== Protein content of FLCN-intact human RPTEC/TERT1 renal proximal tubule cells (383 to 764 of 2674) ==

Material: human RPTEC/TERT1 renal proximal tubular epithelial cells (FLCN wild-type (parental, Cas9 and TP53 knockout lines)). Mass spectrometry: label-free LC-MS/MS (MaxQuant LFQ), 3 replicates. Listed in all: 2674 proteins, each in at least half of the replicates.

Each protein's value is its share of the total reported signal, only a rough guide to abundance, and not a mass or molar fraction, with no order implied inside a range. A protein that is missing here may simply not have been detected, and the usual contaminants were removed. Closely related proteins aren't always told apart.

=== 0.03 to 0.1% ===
Alanine--tRNA ligase, cytoplasmic (AARS1); Very long-chain specific acyl-CoA dehydrogenase, mitochondrial (ACADVL); Aminopeptidase N (ANPEP); Actin-related protein 2/3 complex subunit 4 (ARPC4); ATP synthase peripheral stalk subunit OSCP, mitochondrial (ATP5PO); Multifunctional protein CAD (CAD); F-actin-capping protein subunit alpha-2 (CAPZA2); Calpastatin (CAST); CCN family member 1 (CCN1); Protein CDV3 homolog (CDV3); Coatomer subunit gamma-1 (COPG1); Coactosin-like protein (COTL1); Cold shock domain-containing protein E1 (CSDE1); Catenin alpha-1 (CTNNA1/CTNNA2/CTNNA3); Drebrin (DBN1); Destrin (DSTN); 116 kDa U5 small nuclear ribonucleoprotein component (EFTUD2); Eukaryotic translation initiation factor 3 subunit C (EIF3C/EIF3CL); Eukaryotic translation initiation factor 3 subunit I (EIF3I); Eukaryotic translation initiation factor 3 subunit L (EIF3L); Eukaryotic translation initiation factor 4H (EIF4H); ELAV-like protein 1 (ELAVL1/ELAVL2/ELAVL4).
Enhancer of rudimentary homolog (ERH); S-formylglutathione hydrolase (ESD); RNA-binding protein FUS (FUS); Vigilin (HDLBP); High mobility group protein B2 (HMGB2); Heterogeneous nuclear ribonucleoprotein A0 (HNRNPA0); Heterogeneous nuclear ribonucleoprotein A/B (HNRNPAB); Isoleucine--tRNA ligase, cytoplasmic (IARS1); Interleukin enhancer-binding factor 2 (ILF2); Importin-7 (IPO7); Jupiter microtubule associated homolog 2 (JPT2); Lysine--tRNA ligase (KARS1); Kinesin-1 heavy chain (KIF5B/KIF5C/KIF5A); LIM and SH3 domain protein 1 (LASP1); Lamin-B2 (LMNB2); Lipoma-preferred partner (LPP); S-adenosylmethionine synthase isoform type-2 (MAT2A/MAT1A); Myosin-10 (MYH10); Protein Niban 2 (NIBAN2); NSFL1 cofactor p47 (NSFL1C); Serine/threonine-protein kinase PAK 2 (PAK2/PAK3); Poly [ADP-ribose] polymerase 1 (PARP1).
PDZ and LIM domain protein 1 (PDLIM1); 6-phosphogluconate dehydrogenase, decarboxylating (PGD); Prohibitin-2 (PHB2); Peroxiredoxin-2 (PRDX2); Peroxiredoxin-4 (PRDX4); Proteasome subunit alpha type-4 (PSMA4); 26S proteasome regulatory subunit 7 (PSMC2); 26S proteasome non-ATPase regulatory subunit 1 (PSMD1); 26S proteasome non-ATPase regulatory subunit 11 (PSMD11); 26S proteasome non-ATPase regulatory subunit 4 (PSMD4); Ras-related protein Rab-7a (RAB7A); Ran GTPase-activating protein 1 (RANGAP1); Arginine--tRNA ligase, cytoplasmic (RARS1); Histone-binding protein RBBP4 (RBBP4); Ribosomal protein uL24-like (RPL26L1/RPL26); Large ribosomal subunit protein eL31 (RPL31); Small ribosomal subunit protein eS27 (RPS27); Small ribosomal subunit protein eS28 (RPS28); Reticulon-4 (RTN4); RuvB-like 1 (RUVBL1); Protein S100-A13 (S100A13); Scinderin (SCIN).
Splicing factor 3B subunit 3 (SF3B3); Solute carrier family 2, facilitated glucose transporter member 1 (SLC2A1); Small nuclear ribonucleoprotein Sm D3 (SNRPD3); Sulfide:quinone oxidoreductase, mitochondrial (SQOR); FACT complex subunit SSRP1 (SSRP1); Threonine--tRNA ligase 1, cytoplasmic (TARS1/TARS3); Tubulin-specific chaperone A (TBCA); Tubulin alpha-1A chain (TUBA1A/TUBA3E); Tubulin alpha-1C chain (TUBA1C); Tubulin alpha-4A chain (TUBA4A); Tyrosine--tRNA ligase, cytoplasmic (YARS1).

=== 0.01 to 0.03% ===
ATP-binding cassette sub-family E member 1 (ABCE1); 3-ketoacyl-CoA thiolase, mitochondrial (ACAA2); Acetyl-CoA acetyltransferase, mitochondrial (ACAT1); Cytoplasmic aconitate hydratase (ACO1); Aconitate hydratase, mitochondrial (ACO2); Cytosolic acyl coenzyme A thioester hydrolase (ACOT7); Aminoacyl tRNA synthase complex-interacting multifunctional protein 1 (AIMP1); Adenylate kinase 2, mitochondrial (AK2); Aldo-keto reductase family 1 member A1 (AKR1A1); Aldo-keto reductase family 1 member C3 (AKR1C3/AKR1C4/AKR1C2); Delta-1-pyrroline-5-carboxylate synthase (ALDH18A1); 4-trimethylaminobutyraldehyde dehydrogenase (ALDH9A1); THO complex subunit 4 (ALYREF); Acidic leucine-rich nuclear phosphoprotein 32 family member A (ANP32A/ANP32D/ANP32CP); Acidic leucine-rich nuclear phosphoprotein 32 family member B (ANP32B); Annexin A11 (ANXA11); Annexin A7 (ANXA7); AP-2 complex subunit alpha-1 (AP2A1).
Acylamino-acid-releasing enzyme (APEH); DNA repair nuclease/redox regulator APEX1 (APEX1); Coatomer subunit delta (ARCN1); ADP-ribosylation factor 1 (ARF1/ARF3); Rho GTPase-activating protein 1 (ARHGAP1); Actin-related protein 2/3 complex subunit 3 (ARPC3); Copper transport protein ATOX1 (ATOX1); V-type proton ATPase catalytic subunit A (ATP6V1A); V-type proton ATPase subunit B, brain isoform (ATP6V1B2/ATP6V1B1); Ataxin-10 (ATXN10); Barrier-to-autointegration factor (BANF1); Brain acid soluble protein 1 (BASP1); Mitotic checkpoint protein BUB3 (BUB3); Complement component 1 Q subcomponent-binding protein, mitochondrial (C1QBP); Calnexin (CANX); Calpain-1 catalytic subunit (CAPN1); Caprin-1 (CAPRIN1); Catalase (CAT).
Cell cycle and apoptosis regulator protein 2 (CCAR2); CD2-associated protein (CD2AP); Cell division control protein 42 homolog (CDC42); Cyclin-dependent kinase 1 (CDK1); Cysteine and histidine-rich domain-containing protein 1 (CHORDC1); Cytoskeleton-associated protein 4 (CKAP4); Cytoskeleton-associated protein 5 (CKAP5); Calponin-3 (CNN3); Coronin-1B (CORO1B); Copine-3 (CPNE3/CPNE5/CPNE9/…); Catenin delta-1 (CTNND1); CTP synthase 1 (CTPS1); Dipeptidyl peptidase 1 (CTSC); Drebrin-like protein (DBNL); Dynactin subunit 1 (DCTN1); Dynactin subunit 2 (DCTN2); D-dopachrome decarboxylase (DDT/DDTL); ATP-dependent RNA helicase DDX1 (DDX1).
Nucleolar RNA helicase 2 (DDX21); Probable ATP-dependent RNA helicase DDX6 (DDX6); Protein DEK (DEK); ATP-dependent RNA helicase DHX15 (DHX15); Dihydrolipoyl dehydrogenase, mitochondrial (DLD); DnaJ homolog subfamily A member 1 (DNAJA1); Dynamin-1-like protein (DNM1L); Dynamin-2 (DNM2); Desmoplakin (DSP); Deoxyuridine 5'-triphosphate nucleotidohydrolase, mitochondrial (DUT); Cytoplasmic dynein 1 intermediate chain 2 (DYNC1I2); EF-hand domain-containing protein D2 (EFHD2/EFHD1); EH domain-containing protein 1 (EHD1); EH domain-containing protein 4 (EHD4); Eukaryotic translation initiation factor 3 subunit D (EIF3D); Eukaryotic translation initiation factor 3 subunit E (EIF3E); Eukaryotic translation initiation factor 3 subunit F (EIF3F); Eukaryotic initiation factor 4A-III (EIF4A3).
Eukaryotic translation initiation factor 4B (EIF4B); Eukaryotic translation initiation factor 5B (EIF5B); Band 4.1-like protein 2 (EPB41L2/EPB41L3); Epidermal growth factor receptor kinase substrate 8-like protein 2 (EPS8L2); ERO1-like protein alpha (ERO1A/ERO1B); Endoplasmic reticulum resident protein 29 (ERP29); Extended synaptotagmin-1 (ESYT1); Eukaryotic peptide chain release factor subunit 1 (ETF1); Persulfide dioxygenase ETHE1, mitochondrial (ETHE1); RNA-binding protein EWS (EWSR1); Phenylalanine--tRNA ligase beta subunit (FARSB); Ubiquitin-like FUBI-ribosomal protein eS30 fusion protein (FAU); rRNA 2'-O-methyltransferase fibrillarin (FBL/FBLL1); Flap endonuclease 1 (FEN1); Fumarate hydratase, mitochondrial (FH); Peptidyl-prolyl cis-trans isomerase FKBP3 (FKBP3); Protein flightless-1 homolog (FLII); Flotillin-1 (FLOT1).
Fibronectin (FN1); Glycine--tRNA ligase (GARS1); Stalled ribosome sensor GCN1 (GCN1); Glutamine--fructose-6-phosphate aminotransferase [isomerizing] 1 (GFPT1/GFPT2); Lactoylglutathione lyase (GLO1); Glutaredoxin-1 (GLRX); Glutaredoxin-3 (GLRX3); GMP synthase [glutamine-hydrolyzing] (GMPS); Guanine nucleotide-binding protein G(I)/G(S)/G(T) subunit beta-2 (GNB2); Aspartate aminotransferase, cytoplasmic (GOT1); Glutathione peroxidase 1 (GPX1); Eukaryotic peptide chain release factor GTP-binding subunit ERF3A (GSPT1/GSPT2); Glutathione reductase, mitochondrial (GSR); Glutathione S-transferase omega-1 (GSTO1); Histone H2A.V (H2AZ2/H2AZ1); Trifunctional enzyme subunit beta, mitochondrial (HADHB); Histone deacetylase 1 (HDAC1); Hexokinase-1 (HK1/HK3).
HLA class I histocompatibility antigen, B alpha chain (HLA-B); High mobility group protein HMG-I/HMG-Y (HMGA1); Heterogeneous nuclear ribonucleoprotein D-like (HNRNPDL); Heterogeneous nuclear ribonucleoprotein H3 (HNRNPH3); Heterogeneous nuclear ribonucleoprotein R (HNRNPR); Heterogeneous nuclear ribonucleoprotein U-like protein 1 (HNRNPUL1); Heterogeneous nuclear ribonucleoprotein U-like protein 2 (HNRNPUL2); Hypoxanthine-guanine phosphoribosyltransferase (HPRT1); 3-hydroxyacyl-CoA dehydrogenase type-2 (HSD17B10); Peroxisomal multifunctional enzyme type 2 (HSD17B4); Putative heat shock protein HSP 90-beta 2 (HSP90AB2P); Isocitrate dehydrogenase [NADP] cytoplasmic (IDH1); Insulin-like growth factor 2 mRNA-binding protein 2 (IGF2BP2); Insulin-like growth factor 2 mRNA-binding protein 3 (IGF2BP3/IGF2BP1); Cation-independent mannose-6-phosphate receptor (IGF2R); MICOS complex subunit MIC60 (IMMT); Integrin alpha-V (ITGAV); Integrin beta-3 (ITGB3).
Jupiter microtubule associated homolog 1 (JPT1); KH domain-containing, RNA-binding, signal transduction-associated protein 1 (KHDRBS1/KHDRBS2); Kinesin light chain 1 (KLC1); Importin subunit alpha-1 (KPNA2); Keratin, type II cytoskeletal 7 (KRT7); Laminin subunit beta-1 (LAMB1); Laminin subunit gamma-1 (LAMC1/LAMC3); Laminin subunit gamma-2 (LAMC2); Cytosol aminopeptidase (LAP3); Leucine--tRNA ligase, cytoplasmic (LARS1); LIM domain and actin-binding protein 1 (LIMA1); Leucine-rich repeat-containing protein 59 (LRRC59); Leucine-rich repeat flightless-interacting protein 1 (LRRFIP1); Leukotriene A-4 hydrolase (LTA4H); Putative RNA-binding protein Luc7-like 2 (LUC7L2); Microtubule-actin cross-linking factor 1, isoforms 1/2/3/4/5 (MACF1); Core histone macro-H2A.1 (MACROH2A1); Microtubule-associated protein 1B (MAP1B/MAP1A).
Dual specificity mitogen-activated protein kinase kinase 1 (MAP2K1); Mitogen-activated protein kinase 1 (MAPK1); Myristoylated alanine-rich C-kinase substrate (MARCKS); Methionine--tRNA ligase, cytoplasmic (MARS1); DNA replication licensing factor MCM2 (MCM2); DNA replication licensing factor MCM3 (MCM3); DNA replication licensing factor MCM4 (MCM4/MCM8); DNA replication licensing factor MCM6 (MCM6); DNA replication licensing factor MCM7 (MCM7); Methionine aminopeptidase 2 (METAP2); S-methyl-5'-thioadenosine phosphorylase (MTAP); Myotrophin (MTPN); Myeloid-derived growth factor (MYDGF); Myosin-14 (MYH14); Unconventional myosin-Ib (MYO1B); Unconventional myosin-Ic (MYO1C); Nicotinamide phosphoribosyltransferase (NAMPT); N-acetylneuraminate-9-phosphate synthase (NANS).
Nucleosome assembly protein 1-like 4 (NAP1L4); Alpha-soluble NSF attachment protein (NAPA/NAPB); Nuclear autoantigenic sperm protein (NASP); NADH-ubiquinone oxidoreductase 75 kDa subunit, mitochondrial (NDUFS1); NAD(P)H dehydrogenase [quinone] 1 (NQO1); Cleavage and polyadenylation specificity factor subunit 5 (NUDT21); Nuclear mitotic apparatus protein 1 (NUMA1); Nuclear transport factor 2 (NUTF2); Obg-like ATPase 1 (OLA1); Ubiquitin thioesterase OTUB1 (OTUB1); Prolyl 4-hydroxylase subunit alpha-1 (P4HA1); Polyadenylate-binding protein 4 (PABPC4/PABPC4L); Protein kinase C and casein kinase substrate in neurons protein 2 (PACSIN2); Platelet-activating factor acetylhydrolase IB subunit beta (PAFAH1B1); Pyruvate dehydrogenase E1 component subunit beta, mitochondrial (PDHB); Pyridoxal kinase (PDXK); Phosphoribosylformylglycinamidine synthase (PFAS); Profilin-2 (PFN2).
Phosphoglucomutase-1 (PGM1); Protein phosphatase 1 regulatory subunit 12A (PPP1R12A); Serine/threonine-protein phosphatase 2A catalytic subunit beta isoform (PPP2CB); Pre-mRNA-processing factor 19 (PRPF19); Pre-mRNA-processing-splicing factor 8 (PRPF8); Ribose-phosphate pyrophosphokinase 2 (PRPS2); Phosphoserine aminotransferase (PSAT1); Proteasome subunit beta type-2 (PSMB2); Proteasome subunit beta type-3 (PSMB3); Proteasome subunit beta type-4 (PSMB4); Proteasome subunit beta type-8 (PSMB8); 26S proteasome regulatory subunit 4 (PSMC1); 26S proteasome regulatory subunit 6A (PSMC3); 26S proteasome regulatory subunit 6B (PSMC4); 26S proteasome regulatory subunit 8 (PSMC5); 26S proteasome regulatory subunit 10B (PSMC6); 26S proteasome non-ATPase regulatory subunit 13 (PSMD13); 26S proteasome non-ATPase regulatory subunit 14 (PSMD14).
26S proteasome non-ATPase regulatory subunit 3 (PSMD3); 26S proteasome non-ATPase regulatory subunit 6 (PSMD6); Proteasome activator complex subunit 2 (PSME2); Poly(U)-binding-splicing factor PUF60 (PUF60); Glutamine--tRNA ligase (QARS1); Ras-related protein Rab-11B (RAB11B/RAB11A/RAB25); Ras-related protein Rab-1A (RAB1A); Ras-related protein Rab-5C (RAB5C/RAB5B); Ras-related protein Rab-6A (RAB6A/RAB6B/RAB39A/…); UV excision repair protein RAD23 homolog B (RAD23B); Ankycorbin (RAI14); Ras-related protein Rap-1b (RAP1B/RAP1BL); Histone-binding protein RBBP7 (RBBP7); RNA-binding protein 14 (RBM14); RNA-binding motif protein, X chromosome (RBMX/RBMXL2/RBMXL3); Regulator of chromosome condensation (RCC1); Protein RCC2 (RCC2); Aminopeptidase B (RNPEP).
Large ribosomal subunit protein eL14 (RPL14); Large ribosomal subunit protein eL19 (RPL19); Large ribosomal subunit protein uL14 (RPL23); Large ribosomal subunit protein eL28 (RPL28); Large ribosomal subunit protein eL29 (RPL29); Large ribosomal subunit protein eL33 (RPL35A); Large ribosomal subunit protein eL43 (RPL37A/RPL37AP8); Large ribosomal subunit protein eL38 (RPL38); Large ribosomal subunit protein P1 (RPLP1); Dolichyl-diphosphooligosaccharide--protein glycosyltransferase subunit 1 (RPN1); Small ribosomal subunit protein eS10 (RPS10/RPS10P5); Small ribosomal subunit protein eS17 (RPS17); Small ribosomal subunit protein uS12 (RPS23); Small ribosomal subunit protein eS24 (RPS24); Small ribosomal subunit protein uS7 (RPS5); Small ribosomal subunit protein eS7 (RPS7); Ribosome-binding protein 1 (RRBP1); Ribosomal L1 domain-containing protein 1 (RSL1D1).
RNA-splicing ligase RtcB homolog (RTCB); Protein S100-A16 (S100A16); Scaffold attachment factor B1 (SAFB); SAP domain-containing ribonucleoprotein (SARNP); Succinate dehydrogenase [ubiquinone] flavoprotein subunit, mitochondrial (SDHA); Protein transport protein Sec31A (SEC31A); Septin-7 (SEPTIN7/SEPTIN14); Serpin B6 (SERPINB6); Splicing factor 3A subunit 1 (SF3A1); Splicing factor 3B subunit 1 (SF3B1); Splicing factor 3B subunit 2 (SF3B2); SH3 domain-binding glutamic acid-rich-like protein 3 (SH3BGRL3); Solute carrier family 25 member 3 (SLC25A3); ADP/ATP translocase 3 (SLC25A6); SRA stem-loop-interacting RNA-binding protein, mitochondrial (SLIRP); U5 small nuclear ribonucleoprotein 200 kDa helicase (SNRNP200); U1 small nuclear ribonucleoprotein 70 kDa (SNRNP70); Small nuclear ribonucleoprotein-associated proteins B and B' (SNRPB/SNRPN).
Small nuclear ribonucleoprotein Sm D2 (SNRPD2); Small nuclear ribonucleoprotein F (SNRPF); NHP2-like protein 1 (SNU13); Superoxide dismutase [Mn], mitochondrial (SOD2); Spondin-1 (SPON1); Sequestosome-1 (SQSTM1); Sorcin (SRI); Signal recognition particle 9 kDa protein (SRP9); Serine/arginine repetitive matrix protein 2 (SRRM2); Serine/arginine-rich splicing factor 2 (SRSF2); Serine/arginine-rich splicing factor 6 (SRSF6); Serine/arginine-rich splicing factor 7 (SRSF7); Lupus La protein (SSB); Signal transducer and activator of transcription 1-alpha/beta (STAT1); Activated RNA polymerase II transcriptional coactivator p15 (SUB1); Protein SGT1 homolog (SUGT1); FACT complex subunit SPT16 (SUPT16H); Testin (TES).
Transferrin receptor protein 1 (TFRC); Transforming growth factor-beta-induced protein ig-h3 (TGFBI); Thyroid hormone receptor-associated protein 3 (THRAP3); Tight junction protein 1 (TJP1); Tight junction protein 2 (TJP2); Tropomodulin-3 (TMOD3/TMOD1); Lamina-associated polypeptide 2, isoform alpha (TMPO); 182 kDa tankyrase-1-binding protein (TNKS1BP1); Tumor protein D54 (TPD52L2); Tropomyosin beta chain (TPM2); Tripeptidyl-peptidase 2 (TPP2); Nucleoprotein TPR (TPR); Heat shock protein 75 kDa, mitochondrial (TRAP1); E3 ubiquitin/ISG15 ligase TRIM25 (TRIM25); Titin (TTN); Twinfilin-2 (TWF2); Thioredoxin domain-containing protein 17 (TXNDC17); Thioredoxin-like protein 1 (TXNL1).
Splicing factor U2AF 65 kDa subunit (U2AF2); Ubiquitin-associated protein 2-like (UBAP2L); Ubiquitin-conjugating enzyme E2 L3 (UBE2L3); Ubiquitin-conjugating enzyme E2 variant 1 (UBE2V1); UDP-glucose 6-dehydrogenase (UGDH); UTP--glucose-1-phosphate uridylyltransferase (UGP2); Regulator of nonsense transcripts 1 (UPF1); Cytochrome b-c1 complex subunit 1, mitochondrial (UQCRC1); Cytochrome b-c1 complex subunit 2, mitochondrial (UQCRC2); General vesicular transport factor p115 (USO1/DENND4C); Ubiquitin carboxyl-terminal hydrolase 14 (USP14); Ubiquitin carboxyl-terminal hydrolase 5 (USP5); Vasodilator-stimulated phosphoprotein (VASP); Synaptic vesicle membrane protein VAT-1 homolog (VAT1); Vacuolar protein sorting-associated protein 29 (VPS29); Tryptophan--tRNA ligase, cytoplasmic (WARS1); Exportin-1 (XPO1).